Title: Rattus norvegicus Knl1 (Kinetochore scaffold 1)

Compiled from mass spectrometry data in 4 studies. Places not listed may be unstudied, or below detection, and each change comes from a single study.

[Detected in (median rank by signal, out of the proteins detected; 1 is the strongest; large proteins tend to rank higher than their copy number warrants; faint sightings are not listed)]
  heart primordium: rank 3600 of 7200 (1 study)
  INS-1 cells: rank 2900 of 4600 (1 study)
  INS-1E cells: rank 4500 of 10000 (1 study)

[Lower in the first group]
  hippocampus of 8.5-month-old male rats | NHE6 knockout vs wild type | 1.6× (n=7)

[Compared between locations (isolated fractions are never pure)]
  Rattus norvegicus INS-1E cells | membrane fraction vs total lysate | 1.5× lower (n=3)